# A0A3Q1MQU9 – Ig-like domain-containing protein, Bos taurus

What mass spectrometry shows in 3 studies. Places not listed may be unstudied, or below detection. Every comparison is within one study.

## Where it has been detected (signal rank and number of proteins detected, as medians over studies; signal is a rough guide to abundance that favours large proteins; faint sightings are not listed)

* longissimus thoracis muscle	rank 58 of 600 (1 study)
* skeletal muscle	rank 85 of 220 (1 study)

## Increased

* conventional differentiation medium vs undifferentiated myoblasts in myoblast medium [primary bovine myoblast lines derived from skeletal muscle and expanded in culture]: 5.2x (n=2)